## Trifunctional enzyme subunit alpha, mitochondrial (Hadha) in Mus musculus (entries 1 to 204 of 613)

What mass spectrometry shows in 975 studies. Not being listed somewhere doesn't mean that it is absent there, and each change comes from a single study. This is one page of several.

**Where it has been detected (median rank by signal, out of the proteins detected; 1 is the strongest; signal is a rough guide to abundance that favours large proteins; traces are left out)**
* heart infarct border zone: no. 9 of 2900 (1 study)
* cardiomyocytes: no. 10 of 1600 (4 studies, 8 to 13)
* brown adipose tissue: no. 17 of 3800 (12 studies, middle half 6 to 19)
* gastric epithelial cells: no. 19 of 4400 (1 study)
* heart left ventricle: no. 17 of 2500 (8 studies, middle half 11 to 22)
* heart: no. 21 of 3300 (40 studies, middle half 15 to 45)
* left ventricle: no. 28 of 4600 (7 studies, 8 to 55)
* adipose tissue: no. 34 of 6500 (1 study)
* right ventricle: no. 31 of 4800 (4 studies, 7 to 52)
* left atrium: no. 34 of 5300 (2 studies, 25 to 42)
* right atrium: no. 35 of 5500 (2 studies, 31 to 39)
* diaphragm: no. 48 of 6100 (1 study)
* colon epithelium (Mus musculus with Citrobacter rodentium): no. 52 of 6300 (1 study)
* submandibular gland: no. 52 of 3900 (1 study)
* colon epithelial cells: no. 58 of 4700 (5 studies, 31 to 400)
* proximal colon: no. 71 of 5900 (1 study)
* muscle-tendon junction: no. 54 of 3400 (1 study)
* circle of Willis: no. 60 of 4000 (1 study)
* alveolar macrophages: no. 64 of 4000 (1 study)
* heart endothelial cells: no. 29 of 820 (1 study)
* sperm: no. 66 of 4200 (3 studies, 64 to 170)
* KP-1 cells: no. 64 of 3600 (1 study)
* distal colon: no. 83 of 6000 (1 study)
* pulmonary artery smooth muscle cells: no. 54 of 2200 (1 study)
* spermatogonia: no. 88 of 5900 (2 studies, 86 to 91)
* muscle: no. 68 of 3500 (3 studies, 57 to 75)
* skeletal muscle fibers: no. 45 of 1500 (3 studies, 23 to 78)
* liver: no. 78 of 4300 (99 studies, middle half 48 to 130)
* spinal cord stem cell cultures: no. 83 of 4900 (1 study)
* lacrimal gland: no. 46 of 1500 (1 study)
* type II pneumocytes: no. 49 of 1600 (1 study)
* soleus muscle: no. 66 of 2700 (9 studies, middle half 63 to 97)
* back skin: no. 78 of 3600 (1 study)
* cecum: no. 91 of 4200 (1 study)
* kidney (Mus musculus with Mouse kidney parvovirus): no. 64 of 2100 (1 study)
* reprogrammed hepatocytes: no. 87 of 3800 (1 study)
* preosteoclasts: no. 100 of 5600 (1 study)
* liver-recruited macrophages: no. 96 of 4600 (1 study)
* kidney tubules: no. 110 of 6100 (2 studies, 90 to 130)
* skeletal muscle: no. 83 of 3200 (17 studies, middle half 61 to 160)
* intestinal smooth muscle: no. 46 of 960 (1 study)
* suprachiasmatic nucleus: no. 58 of 1500 (1 study)
* brain endothelial cells: no. 85 of 3100 (7 studies, 21 to 140)
* spermatocytes: no. 130 of 7000 (1 study)
* alveolar type 2 cells: no. 95 of 3700 (1 study)
* T cells: no. 110 of 5100 (4 studies, 55 to 1400)
* B16 cells: no. 120 of 5600 (1 study)
* dorsal root ganglion macrophages: no. 68 of 1900 (1 study)
* extensor digitorum longus muscle: no. 94 of 3400 (2 studies, 51 to 140)
* triceps brachii muscle: no. 73 of 2000 (1 study)
* lymph node fibroblastic reticular cells: no. 86 of 2800 (1 study)
* intestinal epithelial cells: no. 140 of 7300 (1 study)
* intestinal villus: no. 53 of 1000 (1 study)
* mini-oocytes: no. 130 of 6000 (1 study)
* aortic root: no. 84 of 2400 (1 study)
* MH22a cells: no. 140 of 6300 (1 study)
* mesangial cells: no. 100 of 3500 (1 study)
* Y1 cells: no. 100 of 3400 (1 study)
* hepatocytes: no. 110 of 3900 (5 studies, 17 to 580)
* thoracic aorta: no. 110 of 4400 (2 studies, 23 to 210)
* fetal liver HSPCs: no. 110 of 3800 (1 study)
* colon enterocytes: no. 69 of 1500 (1 study)
* podocytes: no. 130 of 5500 (2 studies, 100 to 170)
* gonadal white adipocytes: no. 160 of 7600 (1 study)
* glomerular endothelial cells: no. 120 of 4000 (1 study)
* spinal cord neural stem cells: no. 140 of 5400 (1 study)
* colon absorptive progenitor cells: no. 76 of 1600 (1 study)
* hippocampal slice culture: no. 79 of 1800 (1 study)
* forepaw: no. 110 of 3500 (1 study)
* glomeruli: no. 190 of 9700 (1 study)
* cortical cultures: no. 120 of 4200 (1 study)
* kidney: no. 130 of 4600 (29 studies, middle half 43 to 220)
* liver sinusoidal endothelial cells: no. 160 of 6500 (1 study)
* cortical thymic epithelial cells: no. 110 of 2900 (1 study)
* aortic arch: no. 84 of 1700 (3 studies, 59 to 230)
* mixed forebrain culture: no. 120 of 3300 (1 study)
* liver endothelial cells: no. 130 of 4100 (1 study)
* stomach: no. 180 of 7700 (3 studies, 120 to 250)
* NCU10K cells: no. 120 of 3600 (1 study)
* thymus: no. 190 of 7800 (3 studies, 170 to 320)
* round spermatids: no. 170 of 6100 (2 studies, 83 to 250)
* cortical GFP-negative cells: no. 140 of 3900 (2 studies, 130 to 140)
* lung fibroblasts: no. 180 of 7100 (1 study)
* testis: no. 150 of 4800 (10 studies, middle half 92 to 220)
* small intestine epithelium: no. 140 of 4200 (2 studies, 120 to 170)
* embryonic heart ventricle: no. 49 of 500 (1 study)
* colon crypt stem cells: no. 90 of 1600 (1 study)
* MIN6 cells: no. 170 of 5600 (2 studies, 140 to 200)
* gonadal adipose tissue: no. 180 of 6400 (1 study)
* kidney medullary cells: no. 150 of 4200 (1 study)
* ovary: no. 190 of 6900 (2 studies, 120 to 260)
* flexor digitorum brevis muscle: no. 95 of 1700 (1 study)
* sublingual gland: no. 140 of 3900 (1 study)
* dorsal root ganglion: no. 210 of 7900 (3 studies, 47 to 350)
* spleen B cells: no. 180 of 5900 (2 studies, 150 to 210)
* KPK cells: no. 150 of 3700 (1 study)
* rectus femoris muscle: no. 130 of 2700 (1 study)
* subcutaneous adipose tissue: no. 200 of 6200 (2 studies, 120 to 280)
* bEnd.3 cells: no. 180 of 5300 (2 studies, 80 to 290)
* glomerulus: no. 160 of 4200 (5 studies, 61 to 450)
* B cells: no. 200 of 6000 (3 studies, 68 to 290)
* visceral adipose tissue: no. 210 of 6300 (2 studies, 140 to 280)
* large intestine: no. 230 of 7300 (1 study)
* cortical cultures (Mus musculus with Human alphaherpesvirus 1): no. 170 of 4100 (1 study)
* lymph node T cells: no. 230 of 7000 (1 study)
* skeletal muscle endothelial cells: no. 78 of 810 (1 study)
* pancreatic islets: no. 210 of 5500 (7 studies, 49 to 300)
* fibroblasts: no. 220 of 6400 (2 studies, 150 to 290)
* naive CD4+ T cells: no. 170 of 3500 (4 studies, 61 to 430)
* CD4+ T cells: no. 220 of 6100 (9 studies, middle half 150 to 660)
* B16-F10 cells: no. 250 of 7400 (1 study)
* subcutaneous white adipose tissue: no. 230 of 6100 (3 studies, 190 to 300)
* cardiac endothelial cells: no. 140 of 2100 (1 study)
* preMegE bone marrow progenitors: no. 200 of 4200 (1 study)
* kidney glomerulus: no. 280 of 8800 (1 study)
* tibialis anterior muscle: no. 130 of 1900 (4 studies, 88 to 200)
* activated B cells: no. 270 of 7800 (2 studies, 220 to 320)
* lung tumor: no. 220 of 5000 (2 studies, 140 to 290)
* splenic red pulp macrophages: no. 240 of 6400 (1 study)
* gastrocnemius muscle: no. 150 of 2300 (8 studies, middle half 130 to 210)
* peritoneal exudate cells: no. 210 of 4700 (1 study)
* naive CD8+ T cells: no. 210 of 4700 (2 studies, 160 to 260)
* osteoclasts: no. 180 of 3400 (1 study)
* cortical astrocytes: no. 200 of 3900 (2 studies, 150 to 240)
* kidney cortex: no. 130 of 1700 (2 studies, 100 to 160)
* colon (Mus musculus with Citrobacter rodentium): no. 220 of 4700 (1 study)
* intestinal organoids: no. 220 of 4600 (3 studies, 120 to 270)
* LLC cells: no. 240 of 5500 (1 study)
* lung endothelial cells: no. 97 of 900 (1 study)
* ventral tegmental area: no. 180 of 3200 (1 study)
* iKras PDAC cells: no. 230 of 5100 (1 study)
* cancer-associated fibroblasts: no. 240 of 5500 (1 study)
* aorta: no. 170 of 2800 (6 studies, 100 to 390)
* preCFU-E bone marrow progenitors: no. 220 of 4400 (1 study)
* LM3 cells: no. 250 of 5800 (1 study)
* AML cells: no. 260 of 5600 (1 study)
* blood basophils: no. 210 of 3700 (1 study)
* splenic CD4+ T cells: no. 140 of 1700 (1 study)
* skin fibroblasts: no. 260 of 5400 (1 study)
* epididymal white adipose tissue: no. 240 of 4800 (5 studies, 67 to 460)
* colon: no. 210 of 3400 (11 studies, middle half 140 to 370)
* activated splenocytes: no. 250 of 5000 (1 study)
* embryo head: no. 310 of 7400 (1 study)
* bone marrow pro/pre-B cells: no. 240 of 4200 (1 study)
* colon secretory progenitor cells: no. 120 of 1100 (1 study)
* EpH4 cells: no. 160 of 1800 (1 study)
* bone marrow monocytes: no. 240 of 4100 (1 study)
* bone marrow-derived dendritic cells (Mus musculus with Murine coronavirus): no. 190 of 2600 (1 study)
* quadriceps muscle: no. 210 of 3100 (3 studies, 120 to 370)
* forebrain: no. 260 of 4700 (2 studies, 72 to 450)
* intestinal crypt (Paneth cell-enriched): no. 120 of 1000 (1 study)
* peritoneal mast cells: no. 270 of 4700 (1 study)
* trachea: no. 140 of 1300 (1 study)
* lung: no. 280 of 5000 (21 studies, middle half 210 to 430)
* thalamus: no. 290 of 5200 (2 studies, 250 to 320)
* macrophages: no. 300 of 5500 (2 studies, 180 to 410)
* primary hepatocytes: no. 290 of 4900 (2 studies, 270 to 310)
* blastocyst: no. 270 of 4200 (5 studies, 240 to 1300)
* lineage-negative bone marrow cells: no. 260 of 4000 (1 study)
* granulosa cells: no. 240 of 3200 (1 study)
* microglia: no. 320 of 5600 (10 studies, middle half 210 to 460)
* blood progenitor cells: no. 390 of 8300 (1 study)
* hippocampal neurons: no. 380 of 7300 (2 studies, 320 to 440)
* dentate gyrus: no. 300 of 4700 (1 study)
* Ba/F3 cells: no. 310 of 4900 (3 studies, 250 to 380)
* MutuDC cells: no. 360 of 6400 (1 study)
* C2C12 cells: no. 350 of 6100 (2 studies, 250 to 450)
* astrocytes: no. 370 of 6800 (2 studies, 200 to 550)
* ML-1 cells: no. 390 of 7000 (1 study)
* bone marrow stromal cells: no. 130 of 800 (1 study)
* Hoxb8-derived macrophages: no. 330 of 5100 (2 studies, 200 to 460)
* prefrontal cortex: no. 350 of 5600 (4 studies, 250 to 510)
* marginal zone B cells: no. 330 of 4900 (1 study)
* small intestine: no. 340 of 5200 (3 studies, 100 to 720)
* splenic marginal zone B cells: no. 330 of 4900 (1 study)
* natural killer cells: no. 320 of 4600 (2 studies, 240 to 400)
* Hoxb8-FL cells: no. 240 of 2600 (1 study)
* full-grown oocytes: no. 270 of 3200 (2 studies, 190 to 350)
* spleen: no. 390 of 6600 (11 studies, middle half 200 to 590)
* spinal cord: no. 270 of 3300 (6 studies, 150 to 580)
* cortico-hippocampal neurons: no. 300 of 3800 (1 study)
* pancreas: no. 340 of 4800 (4 studies, 200 to 530)
* back skin dermis: no. 210 of 1900 (1 study)
* ear dermis: no. 220 of 2000 (1 study)
* intestine: no. 390 of 6000 (4 studies, 46 to 670)
* peritoneal macrophages: no. 410 of 6800 (1 study)
* bone marrow-derived macrophages: no. 300 of 3600 (13 studies, middle half 180 to 560)
* hematopoietic stem cells: no. 200 of 1500 (3 studies, 150 to 440)
* pericytes: no. 360 of 5000 (1 study)
* tendon: no. 280 of 3000 (2 studies, 90 to 480)
* hematopoietic progenitor cells: no. 430 of 6600 (1 study)
* germinal vesicle oocytes: no. 330 of 3800 (2 studies, 320 to 330)
* NIH-3T3 cells: no. 360 of 4600 (8 studies, middle half 280 to 460)
* C2C12 myotubes: no. 330 of 3700 (4 studies, 160 to 760)
* jejunum: no. 370 of 4500 (4 studies, 94 to 690)
* pelvis: no. 430 of 6100 (1 study)
* primary myoblasts: no. 390 of 5000 (2 studies, 190 to 590)
* TtT/GF cells: no. 240 of 2000 (1 study)
* Th17 cells: no. 380 of 4600 (2 studies, 280 to 470)
* CD8+ T cells: no. 450 of 6500 (15 studies, middle half 370 to 730)
* carotid artery: no. 97 of 300 (1 study)
* IMG microglial cells: no. 500 of 7700 (2 studies)
* cortical neurons (Mus musculus with West Nile virus): no. 400 of 4800 (1 study)
* gonadal white adipose tissue: no. 190 of 1000 (1 study)